**Propylparaben**

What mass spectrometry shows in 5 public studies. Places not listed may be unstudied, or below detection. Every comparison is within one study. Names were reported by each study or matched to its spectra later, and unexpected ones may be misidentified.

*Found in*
  feces (Homo sapiens) — 1 study
  blood plasma (Homo sapiens) — 1 study
  liver (Macaca fascicularis) — 1 study
  blood serum (Macaca fascicularis) — 1 study
  hepatic portal vein serum (Macaca fascicularis) — 1 study
  blood plasma (Mus musculus) — 1 study
  urine (Mus musculus with Citrobacter portucalensis) — 1 study